# Plasma proteome of healthy adults and people with ANCA-associated vasculitis (rows 1–190 of 571)

Heparin plasma was collected from healthy adults and from patients with ANCA-associated vasculitis, an autoimmune inflammation of small blood vessels driven by antibodies against the neutrophil enzymes proteinase 3 (PR3) or myeloperoxidase (MPO). Patients were sampled either during active disease or in remission. Undepleted plasma was digested with trypsin and measured by data-independent acquisition mass spectrometry. Healthy controls and patients in both disease states are pooled here.

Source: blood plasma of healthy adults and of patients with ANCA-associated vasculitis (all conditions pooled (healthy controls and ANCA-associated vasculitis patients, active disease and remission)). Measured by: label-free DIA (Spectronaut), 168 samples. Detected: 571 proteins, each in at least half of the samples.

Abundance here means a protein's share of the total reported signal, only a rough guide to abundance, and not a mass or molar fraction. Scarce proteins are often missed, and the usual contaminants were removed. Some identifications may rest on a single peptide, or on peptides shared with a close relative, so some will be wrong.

  ALB [48%]
  APOA1 [5.3%]
  IGHG1 [5.3%]
  IGKC [5.2%]
  HP [3.5%]
  IGHG2 [2.7%]
  SERPINA1 [2.7%]
  IGLC6 [2%]
  TF [2%]
  APOA2 [1.5%]
  ORM1 [1.4%]
  FGG [1.2%]
  HPX [1.1%]
  IGHM [0.98%]
  C3 [0.89%]
  IGLL5 [0.84%]
  IGHA1 [0.77%]
  SERPINA3 [0.72%]
  FGB [0.67%]
  A2M [0.55%]
  APOB [0.5%]
  SERPING1 [0.45%]
  IGKV3D-11/IGKV3-11 [0.39%]
  FGA [0.37%]
  IGHA2 [0.33%]
  APOA4 [0.33%]
  AGT [0.32%]
  IGLC2 [0.31%]
  CP [0.29%]
  HBB [0.29%]
  APOC3 [0.27%]
  CLU [0.26%]
  A1BG [0.26%]
  IGLL1 [0.26%]
  GC [0.26%]
  PLG [0.25%]
  IGKV3D-7 [0.24%]
  SERPINC1 [0.24%]
  TTR [0.23%]
  B4E1Z4, C3/C5 convertase [0.23%]
  C4A [0.22%]
  C4BPA [0.2%]
  KNG1 [0.19%]
  AHSG [0.19%]
  IGKV3-20 [0.18%]
  VTN [0.18%]
  IGKV2D-29 [0.16%]
  CFH [0.14%]
  APOC4-APOC2 [0.13%]
  APOC1 [0.13%]
  AFM [0.12%]
  APOD [0.12%]
  GSN [0.12%]
  C1S [0.11%]
  SAA4 [0.093%]
  IGHG4 [0.092%]
  APOM [0.091%]
  APOH [0.09%]
  C1QB [0.083%]
  IGHV3-73 [0.083%]
  PON1 [0.082%]
  C9 [0.082%]
  JCHAIN [0.08%]
  AMBP [0.08%]
  IGHG3 [0.079%]
  F2 [0.077%]
  SERPINF2 [0.077%]
  PROS1 [0.076%]
  ITIH4 [0.067%]
  HBA1 [0.066%]
  IGLV1-47 [0.065%]
  LRG1 [0.065%]
  ITIH1 [0.062%]
  C5 [0.057%]
  ORM2 [0.057%]
  ERN1 [0.055%]
  IGHV3OR16-9 [0.053%]
  IGHV3-7 [0.052%]
  APCS [0.052%]
  IGKV4-1 [0.052%]
  AZGP1 [0.048%]
  IGKV2D-28 [0.047%]
  LUM [0.046%]
  ITIH2 [0.046%]
  IGHV3-74 [0.045%]
  C7 [0.044%]
  SERPIND1 [0.042%]
  IGKV3D-20 [0.041%]
  CD5L [0.041%]
  IGFALS [0.041%]
  CFI [0.04%]
  PF4 [0.04%]
  F12 [0.04%]
  RBP4 [0.036%]
  SERPINA4 [0.035%]
  F10 [0.034%]
  SELENOP [0.034%]
  HABP2 [0.034%]
  IGHV3-30/IGHV3-30-5 [0.032%]
  C1QA [0.032%]
  C18orf63 [0.031%, detected in 163 of 168]
  IGLV3-25 [0.031%]
  KLKB1 [0.031%]
  IGLV8-61 [0.031%, detected in 162 of 168]
  SERPINF1 [0.03%]
  IGLV1-51 [0.027%]
  C6 [0.027%]
  FBLN1 [0.026%]
  IGHV6-1 [0.025%]
  PGLYRP2 [0.024%]
  SERPINA6 [0.023%]
  IGKV2-24 [0.023%]
  PPBP [0.022%, detected in 167 of 168]
  LEFTY2/LEFTY1 [0.022%]
  IGHV1OR15-1 [0.022%]
  CPN2 [0.021%]
  IGLV2-8 [0.021%]
  C1R [0.021%]
  IGLV7-43 [0.021%]
  ITIH3 [0.021%]
  FCN3 [0.02%]
  IGFBP3 [0.019%]
  IGKV1-5 [0.019%]
  IGKV1D-33 [0.018%]
  CFHR2 [0.017%]
  IGLV3-19 [0.017%]
  MINPP1 [0.017%]
  C4B [0.016%]
  CFHR5 [0.016%]
  APOL1 [0.015%]
  IGHV2-26 [0.015%]
  IGHV1-69 [0.014%]
  IGHV3OR16-12 [0.014%]
  APOE [0.013%]
  HBG1 [0.013%]
  HRG [0.013%]
  IGHV5-10-1 [0.013%]
  CFP [0.013%]
  IGHV4-30-2 [0.013%, detected in 163 of 168]
  SHBG [0.013%]
  C4BPB [0.012%]
  CD14 [0.012%]
  GPLD1 [0.012%]
  IGKV1-17 [0.012%]
  F5 [0.011%]
  IGKV2-40 [0.011%]
  IGKV3D-15 [0.011%]
  HBA2 [0.011%]
  SAA1 [0.011%]
  IGLV1-40 [0.011%]
  IGLV2-18 [0.011%, detected in 167 of 168]
  LBP [0.011%]
  IGKV6D-21 [0.011%, detected in 167 of 168]
  IGLV1-44 [0.011%]
  IGLC7 [0.01%]
  F9 [0.01%]
  ATRN [0.01%]
  CPN1 [0.01%]
  ACTB [0.0098%]
  GPX3 [0.0097%]
  IGHV2-70D [0.0097%]
  IGLV9-49 [0.0097%, detected in 165 of 168]
  IGHV4-34 [0.0094%]
  IGHV3-9 [0.0094%]
  A0A0G2JRQ6, Ig-like domain-containing protein [0.0091%]
  MST1 [0.009%]
  IGHV3-72 [0.0086%]
  IGKV6-21 [0.0085%]
  IGKV2-30 [0.0084%]
  IGLV2-11 [0.0084%]
  IGLV5-45 [0.008%]
  C1QC [0.0079%]
  MASP2 [0.0079%]
  C8B [0.0076%]
  IGLV3-10 [0.0075%]
  CFHR3 [0.0074%, detected in 167 of 168]
  DEFA1/DEFA3 [0.0073%]
  LPA [0.0072%]
  PLTP [0.0072%]
  LCAT [0.0071%]
  CFHR4 [0.0071%]
  FN1 [0.0071%]
  PF4V1 [0.0068%, detected in 167 of 168]
  MASP1 [0.0068%]
  TGFBI [0.0065%]
  C8G [0.0065%]
  IGHV3-49 [0.0064%]
  IGHV4OR15-8 [0.0063%, detected in 166 of 168]
  IGF2 [0.006%]
  IGKJ4 [0.0058%, detected in 152 of 168]

Values are each protein's share of the total measured signal, not absolute concentrations. The top of the list is classic plasma: albumin far ahead of everything else, followed by immunoglobulin chains, apolipoproteins A-I and A-II, haptoglobin, alpha-1-antitrypsin, transferrin and fibrinogen chains. Acute-phase proteins such as alpha-1-acid glycoprotein and alpha-1-antichymotrypsin rank high, which fits a set that includes patients with active inflammation. Hemoglobin beta and traces of leukocyte and platelet proteins such as S100-A8, serglycin and kindlin-3 (FERMT3) reflect small amounts of blood-cell material that ends up in any plasma preparation.